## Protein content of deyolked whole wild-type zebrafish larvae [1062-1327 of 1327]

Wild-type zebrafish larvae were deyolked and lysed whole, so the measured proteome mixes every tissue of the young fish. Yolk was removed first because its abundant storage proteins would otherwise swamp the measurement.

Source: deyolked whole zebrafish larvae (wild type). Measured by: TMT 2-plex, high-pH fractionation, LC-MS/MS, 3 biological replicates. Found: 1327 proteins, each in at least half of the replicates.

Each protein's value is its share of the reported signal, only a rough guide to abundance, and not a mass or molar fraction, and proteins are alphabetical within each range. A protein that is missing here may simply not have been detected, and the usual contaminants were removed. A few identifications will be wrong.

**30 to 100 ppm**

| Symbol | Protein name |
| --- | --- |
| abcf1 | ATP-binding cassette, sub-family F (GCN20), member 1 |
| anxa2a | Annexin |
| btf3l4 | Transcription factor BTF3 homolog 4 |
| calub | Calumenin-B |
| caprin1b | Cell cycle-associated protein 1b |
| ccdc47 | PAT complex subunit CCDC47 |
| eif5 | Eukaryotic translation initiation factor 5 |
| etf1 | Eukaryotic translation termination factor 1 |
| gys1 | Glycogen [starch] synthase |
| hyou1 | Hypoxia up-regulated protein 1 |
| lyz | Lysozyme |
| mt-nd1 | NADH-ubiquinone oxidoreductase chain 1 |
| myoz2a | Myozenin 2 |
| ndufv2 | NADH:ubiquinone oxidoreductase core subunit V2 |
| npm1b | Nucleophosmin 1b |
| ppap2b | Phospholipid phosphatase 3 |
| psmb4 | Proteasome subunit beta |
| psmd4a | Proteasome 26S subunit, non-ATPase 4a |
| psmd7 | Proteasome (Prosome, macropain) 26S subunit, non-ATPase, 7 (Mov34 homolog) |
| rrm1 | Ribonucleoside-diphosphate reductase large subunit |
| sar1b | SAR1a gene homolog 2 (S. cerevisiae) |
| serpinh1a | Serpin peptidase inhibitor, clade H (heat shock protein 47), member 1a |
| si:ch73-244f7.4 | Tripeptidyl peptidase 2 |
| slc2a11b | Si:ch211-207k7.1 protein |
| sptbn2 | Spectrin beta chain |
| ssrp1a | FACT complex subunit SSRP1 |
| timm9 | Mitochondrial import inner membrane translocase subunit Tim9 |
| tnnt2c | Slow troponin T |
| u2af2a | U2 snRNP auxiliary factor large subunit |
| ube2v2 | Ubiquitin-conjugating enzyme E2 variant 2 |
| ubtf | Upstream-binding transcription factor |
| vps29 | Vacuolar protein sorting-associated protein 29 |
| zgc:158387 | Microsomal glutathione S-transferase 3b |
| zgc:158409 | High mobility group nucleosomal-binding domain 7 |

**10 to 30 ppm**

| Symbol | Protein name |
| --- | --- |
| A0A0G2KSV9 | Uncharacterized protein |
| ache | Acetylcholinesterase |
| actr3 | ARP3 actin-related protein 3 homolog |
| add1 | Adducin 1 (alpha) |
| ahcyl2 | Adenosylhomocysteinase |
| aimp1 | Aminoacyl tRNA synthetase complex-interacting multifunctional protein 1 |
| anxa1c | Annexin |
| anxa6 | Annexin |
| arpc2 | Arp2/3 complex 34 kDa subunit |
| atl3 | Atlastin 3 |
| bub3 | BUB3 budding uninhibited by benzimidazoles 3-like protein |
| camk2g1 | Calcium/calmodulin-dependent protein kinase (CaM kinase) II gamma 1 |
| capn3 | Calpain 3, (P94) |
| casq1b | Calsequestrin |
| cav3 | Caveolin |
| cd99l2 | CD99 antigen-like protein 2 |
| cdc37 | Cell division cycle 37 homolog (S. cerevisiae) |
| cisd1 | CDGSH iron sulfur domain 1 |
| cnbpb | CCHC-type zinc finger, nucleic acid-binding protein b |
| coro1b | Coronin |
| cpdp | Deoxyribodipyrimidine photo-lyase |
| cse1l | Exportin-2 |
| csnk1a1 | Casein kinase 1, alpha 1 |
| ctnnbl1 | Catenin, beta-like 1 |
| cttn | Cortactin |
| cyb5a | Cyb5a protein |
| dbn1 | Drebrin 1 |
| dnmt1 | DNA (cytosine-5)-methyltransferase |
| dpysl4 | Dihydropyrimidinase-like 4 |
| drg1 | Developmentally-regulated GTP-binding protein 1 |
| echs1 | Enoyl CoA hydratase, short chain, 1, mitochondrial |
| eci1 | Enoyl-CoA delta isomerase 1 |
| eif3g | Eukaryotic translation initiation factor 3 subunit G |
| eif4a3 | Eukaryotic initiation factor 4A-III |
| epb41a | Erythrocyte membrane protein band 4.1a |
| etfa | Electron transfer flavoprotein subunit alpha |
| fabp11a | Fatty acid-binding protein 11a |
| fam136a | Protein FAM136A |
| farsb | Phenylalanyl-tRNA synthetase subunit beta |
| fen1 | Flap endonuclease 1 |
| fgg | Fibrinogen gamma chain |
| fh | Fumarate hydratase, mitochondrial |
| fi16e01 | Uncharacterized protein LOC327541 |
| flot1a | Flotillin 1a |
| frem2a | Fras1-related extracellular matrix protein 2a |
| gpx4b | Glutathione peroxidase |
| hbbe2 | Embryonic globin beta e2 |
| hnrnpd | Heterogeneous nuclear ribonucleoprotein D |
| hnrnph1 | Heterogeneous nuclear ribonucleoprotein H1 |
| ipo7 | Importin 7 |
| kif5ba | Kinesin-like protein |
| ktn1 | Kinectin 1 |
| larp1b | La ribonucleoprotein domain family, member 1B |
| LOC100006782 | Si:dkey-105h12.2 |
| mccc2 | Methylcrotonoyl-CoA carboxylase 2 (beta) |
| mrpl44 | Mitochondrial ribosomal protein L44 |
| mrpl46 | Mitochondrial ribosomal protein L46 |
| mt-atp8 | ATP synthase F(0) complex subunit 8 |
| mtch2 | Mitochondrial carrier homolog 2 |
| nap1l4a | Nucleosome assembly protein 1-like 4a |
| ndufa11 | NADH dehydrogenase [ubiquinone] 1 alpha subcomplex subunit 11 |
| ndufa12 | NADH dehydrogenase [ubiquinone] 1 alpha subcomplex subunit 12 |
| ndufs5 | NADH dehydrogenase (Ubiquinone) Fe-S protein 5 |
| nid2a | Nidogen 2a (osteonidogen) |
| nmt1a | Glycylpeptide N-tetradecanoyltransferase |
| npm2 | Nucleophosmin/nucleoplasmin, 2b |
| nudt21 | Cleavage and polyadenylation specificity factor subunit 5 |
| opa1 | Dynamin-like GTPase OPA1, mitochondrial |
| paip2b | Poly(A)-binding protein-interacting protein 2B |
| palm1a | Paralemmin 1a |
| pfklb | ATP-dependent 6-phosphofructokinase |
| pfkma | ATP-dependent 6-phosphofructokinase |
| phgdh | D-3-phosphoglycerate dehydrogenase |
| ppp1cb | Serine/threonine-protein phosphatase |
| prkar2aa | Protein kinase, cAMP-dependent, regulatory, type II, alpha A |
| prpf40a | PRP40 pre-mRNA processing factor 40 homolog A (Yeast) |
| prx | Periaxin |
| psat1 | Phosphoserine aminotransferase |
| rab3ab | RAB3A, member RAS oncogene family, b |
| rad21a | Double-strand-break repair protein rad21 homolog A |
| rbm25 | RNA-binding motif protein 25b |
| rcn3 | Reticulocalbin 3, EF-hand calcium-binding domain |
| rcv1 | Recoverin |
| rhag | Rh-associated glycoprotein |
| rpl22l1 | Ribosomal protein L22-like 1 |
| s100a1 | Protein S100 |
| scarb2b | Lysosome membrane protein 2 isoform X1 |
| sdprb | Caveolae-associated protein 2b |
| sec11a | Signal peptidase complex catalytic subunit SEC11 |
| sec13 | SEC13 homolog (S. cerevisiae) |
| selenof | Selenoprotein F |
| sf3a3 | Splicing factor 3a, subunit 3 |
| sf3b14 | Splicing factor 3B |
| si:ch211-11k18.4 | Si:ch211-11k18.4 |
| si:ch211-161h7.6 | Cystatin 14a, tandem duplicate 1 |
| si:ch211-243g18.2 | Si:ch211-243g18.2 |
| si:ch211-43f4.1 | Cartilage oligomeric matrix protein |
| si:dkeyp-4f2.5 | Zinc finger protein 1021 |
| si:rp71-45k5.4 | Proteasome subunit alpha type |
| slc25a20 | Solute carrier family 25 (Carnitine/acylcarnitine translocase), member 20 |
| slc4a4a | Anion exchange protein |
| smyhc2 | Slow myosin heavy chain 2 |
| snap91b | Clathrin coat assembly protein AP180 |
| sncga | Gamma-synuclein |
| sod2 | Superoxide dismutase |
| spcs3 | Signal peptidase complex subunit 3 |
| srsf2a | Serine/arginine-rich-splicing factor 2a |
| srsf4 | Serine/arginine-rich-splicing factor 4 |
| srsf5a | Serine/arginine-rich-splicing factor 5a |
| srsf5b | Serine/arginine-rich-splicing factor 5b |
| taldo1 | Transaldolase |
| tceb1b | Elongin C paralog b |
| timm13 | Mitochondrial import inner membrane translocase subunit Tim13 |
| tmod2 | Uncharacterized protein |
| tmx2b | Thioredoxin-related transmembrane protein 2-B |
| ugp2a | UTP--glucose-1-phosphate uridylyltransferase |
| usp14 | Ubiquitin-specific peptidase 14 (tRNA-guanine transglycosylase) |
| vmhc | Myosin heavy chain 7 |
| vtg4 | Vitellogenin 4 |
| wu:fb15e04 | Si:dkey-183i3.5 |
| wu:fc66f06 | SERPINE1 mRNA-binding protein 1b |
| wu:fe14c11 | Eukaryotic translation elongation factor 1 epsilon 1 |
| zgc:101744 | Receptor expression-enhancing protein |
| zgc:195154 | Beta thymosin-like protein |
| zgc:86841 | Prohibitin 2b |
| zgc:92027 |  |

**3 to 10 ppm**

| Gene | Name |
| --- | --- |
| abat | 4-aminobutyrate aminotransferase |
| afg3l2 | AFG3-like AAA ATPase 2 |
| agrn | Agrin |
| alcamb | Activated leukocyte cell adhesion molecule b |
| aldh4a1 | Delta-1-pyrroline-5-carboxylate dehydrogenase, mitochondrial |
| anxa1b | Annexin |
| anxa3b | Annexin |
| ap3d1 | Adaptor-related protein complex 3 subunit delta 1 |
| apobec2a | Apolipoprotein B mRNA-editing enzyme, catalytic polypeptide-like 2a |
| arpc3 | Actin-related protein 2/3 complex subunit 3 |
| atp5mf | ATP synthase membrane subunit f |
| atp6v0a1b | V-type proton ATPase subunit a |
| atp6v1h | V-type proton ATPase subunit H |
| bag2 | BCL2-associated athanogene 2 |
| bckdha | 2-oxoisovalerate dehydrogenase subunit alpha |
| bckdhb | Branched chain keto acid dehydrogenase E1, beta polypeptide |
| bri3bp | Bri3-binding protein |
| cab39l | Calcium-binding protein 39-like |
| cav1 | Caveolin |
| cdh17 | Cadherin 17, LI cadherin (liver-intestine) |
| chat | Choline O-acetyltransferase |
| col2a1b | Collagen, type II, alpha 1b |
| col6a1 | Collagen, type VI, alpha 1 |
| cops2 | COP9 signalosome complex subunit 2 |
| cops3 | COP9 signalosome complex subunit 3 |
| cstf3 | Cleavage stimulation factor, 3 pre-RNA, subunit 3 |
| ctcf | CCCTC-binding factor (zinc finger protein) |
| cyfip1 | Cytoplasmic FMR1-interacting protein 1 homolog |
| dbt | Dihydrolipoamide acetyltransferase component of pyruvate dehydrogenase complex |
| dct | Dopachrome tautomerase |
| dctn2 | Dynactin subunit 2 |
| dek | DEK proto-oncogene |
| dpysl2a | Uncharacterized protein |
| dync1li1 | Dynein, cytoplasmic 1, light intermediate chain 1 |
| eif1b | Eukaryotic translation initiation factor 1B |
| eif3m | Eukaryotic translation initiation factor 3 subunit M |
| eppk1 | Epiplakin 1 |
| fmoda | Fibromodulin a |
| fn1b | Fibronectin 1b |
| frem3 | Fras1-related extracellular matrix 3 |
| gmps | Guanine monophosphate synthase |
| gpm6ba | Glycoprotein M6Ba |
| gspt1l | G1 to S phase transition 1 |
| hadh | Hydroxyacyl-CoA dehydrogenase |
| huwe1 | HECT, UBA and WWE domain-containing 1 |
| iars2 | Isoleucyl-tRNA synthetase 2, mitochondrial |
| larsb | Leucyl-tRNA synthetase b |
| lman1 | Lectin, mannose-binding, 1 |
| lsm8 | U6 snRNA-associated Sm-like protein LSm8 |
| mpc2 | Mitochondrial pyruvate carrier |
| mt-nd5 | NADH-ubiquinone oxidoreductase chain 5 |
| myha | Myosin, heavy chain a |
| myo18ab | Myosin XVIIIAb |
| naa10 | N(alpha)-acetyltransferase 10, NatA catalytic subunit |
| naa40 | N-alpha-acetyltransferase 40 |
| ndufa5 | NADH:ubiquinone oxidoreductase subunit A5 |
| ndufs3 | NADH:ubiquinone oxidoreductase core subunit S3 |
| ndufs6 | NADH dehydrogenase [ubiquinone] iron-sulfur protein 6, mitochondrial |
| neff1 | Uncharacterized protein LOC321113 |
| nipsnap2 | Protein NipSnap homolog 2 |
| p4ha1a | Prolyl 4-hydroxylase, alpha polypeptide I a |
| pbx4 | Pbx4 homeodomain protein |
| pfdn5 | Prefoldin 5 |
| pfkmb | ATP-dependent 6-phosphofructokinase |
| polr2a | DNA-directed RNA polymerase subunit |
| ppp1cab | Serine/threonine-protein phosphatase |
| psmd14 | Proteasome 26S subunit, non-ATPase 14 |
| ptrfa | Caveolae-associated protein 1a |
| rab18b | Ras-related protein Rab-18-B |
| rars | Arginyl-tRNA synthetase |
| rtraf | RNA transcription, translation and transport factor protein |
| samm50a | Sorting and assembly machinery component 50 homolog A |
| sept7a | Septin 7a |
| sept7b | Septin 15 |
| sf3a1 | Novel protein similar to human splicing factor 3a, subunit 1, 120kD (SF3A1) |
| si:ch73-131e21.5 | RAB1A, member RAS oncogene family a |
| si:dkey-238c7.16 | Novel protein |
| si:dkey-251i10.2 | Si:dkey-251i10.2 |
| snrnp70 | Small nuclear ribonucleoprotein 70 (U1) |
| tecrb | Trans-2,3-enoyl-CoA reductase b |
| tfr1a | Transferrin receptor 1a |
| thoc2 | THO complex 2 |
| tjp1a | Tight junction protein 1a |
| txndc12 | Thioredoxin domain-containing 12 (endoplasmic reticulum) |
| ubqln4 | Ubiquilin 4 |
| wdr82 | WD repeat-containing protein 82 |
| zcchc8 | Zinc finger, CCHC domain-containing 8 |
| zgc:136380 | LUC7-like 3 pre-mRNA-splicing factor |
| zgc:136410 | Zgc:136410 |
| zgc:194937 | Collagen, type IX, alpha 1a |
| zgc:92139 | Thimet oligopeptidase 1 |
| zgc:92287 | Zgc:92287 |
| znf346 | Zinc finger protein 346 |

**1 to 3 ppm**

| Symbol | Protein name |
| --- | --- |
| ckmt1 | Ckmt1 protein |
| cnmd | Leukocyte cell-derived chemotaxin 1 |
| cpt1a | Carnitine palmitoyltransferase 1Aa (liver) |
| ctsd | Cathepsin D |
| ctsl1a | Cathepsin La |
| dhtkd1 | 2-oxoadipate dehydrogenase complex component E1 |
| eif6 | Eukaryotic translation initiation factor 6 |
| flncb | Filamin C, gamma b (actin-binding protein 280) |
| fxr1 | RNA-binding protein FXR1 |
| gatm | Glycine amidinotransferase, mitochondrial |
| mdka | Midkine a |
| plod3 | Plod3 protein |
| sypl2a | Synaptophysin-like 2a |